FTN_0868 – Uncharacterized protein, Francisella tularensis

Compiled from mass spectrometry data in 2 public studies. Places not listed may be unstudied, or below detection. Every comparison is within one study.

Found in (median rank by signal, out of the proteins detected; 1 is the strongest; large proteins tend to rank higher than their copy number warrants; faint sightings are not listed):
- cultured cells  no. 720 of 1300 (1 study)

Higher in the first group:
- lpxD1 null mutant vs wild type, both at 18 °C [membrane-enriched fraction of Francisella tularensis subsp. novicida U112 cultures]: 1.9x (n=3)
- lpxD1 null mutant vs wild type, both at 21 °C [membrane-enriched fraction of Francisella tularensis subsp. novicida U112 cultures]: 1.7x (n=3)
- lpxD1 null mutant vs wild type, both at 25 °C [membrane-enriched fraction of Francisella tularensis subsp. novicida U112 cultures]: 2.1x (n=3)